Title: Felis catus DnaJ heat shock protein family (Hsp40) member A2 (DNAJA2)

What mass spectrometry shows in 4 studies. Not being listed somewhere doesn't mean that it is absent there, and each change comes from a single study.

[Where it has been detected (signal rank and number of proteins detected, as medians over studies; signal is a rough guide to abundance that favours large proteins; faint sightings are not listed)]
  oocytes [#780 of 3200 (1 study)]
  renal cortex [#780 of 2600 (1 study)]
  skeletal muscle [#790 of 2100 (1 study)]
  brain [#680 of 1300 (1 study)]
  renal medulla [#1200 of 2400 (1 study)]